== ugpC (sn-glycerol-3-phosphate import ATP-binding protein UgpC) in Escherichia coli ==

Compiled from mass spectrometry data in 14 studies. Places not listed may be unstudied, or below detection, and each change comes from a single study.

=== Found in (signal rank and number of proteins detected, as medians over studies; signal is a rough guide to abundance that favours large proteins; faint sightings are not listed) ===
• biofilm — rank 1200 of 2500 (1 study)
• cultured cells — rank 1300 of 2300 (6 studies, 1000 to 1800)

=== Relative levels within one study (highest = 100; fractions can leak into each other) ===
• fractions of cultured cells: membrane vesicles, gradient fraction 4 100, membrane vesicles, gradient fraction 3 94, membrane vesicles, gradient fraction 5 84, membrane vesicles, gradient fraction 2 72, down to membrane vesicles 36

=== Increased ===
• Escherichia coli W3110 Δrha cells carrying a rhamnose-inducible expression vector, grown in LB | periplasmic hGH production (DsbA signal peptide) vs empty vector | quantified only in DsbA-hGH (n=3)
• Escherichia coli W3110 Δrha cells carrying a rhamnose-inducible expression vector, grown in LB | periplasmic hGH production (PhoA signal peptide) vs empty vector | quantified only in PhoA-hGH (n=3)
• Escherichia coli K-12 MG1655 cells grown in MOPS glucose minimal medium | aerobic vs anaerobic growth, wild type | 2.3x (n=3)
• Escherichia coli K-12 MG1655 cultures | 5x rnpA49 amplification vs rnpA49 parent, both at 30 C | 1.3x (n=2)

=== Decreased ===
• Escherichia coli cells | pta mutant vs wild type | 2.3x (n=3)
• Escherichia coli K-12 cells | editing-deficient IleRS vs wild-type IleRS, both with clpB deletion and valine added | 2.5x (n=4)
• Escherichia coli K-12 cells | valine added vs no addition, editing-deficient IleRS with clpB deletion | 2.1x (n=4)
• Escherichia coli K-12 cells | norvaline added vs no addition, editing-deficient IleRS with clpB deletion | 1.8x (n=4)
• Escherichia coli K-12 cells | valine added vs no addition, editing-deficient IleRS | 1.9x (n=4)
• Escherichia coli K-12 cells | norvaline added vs no addition, editing-deficient IleRS | 2.2x (n=4)
• Escherichia coli K-12 MG1655 cells grown in Gutnick minimal medium and nitrogen-starved for 24 h | hfq deletion vs wild type | 2.8x (n=3)

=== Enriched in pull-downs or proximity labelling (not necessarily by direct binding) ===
• anti-FLAG pull-downs from Escherichia coli K12 lysate with TEV elution | RpoB-SPA pull-down vs untagged K12 mock pull-down | 12x (n=3, technical repeats)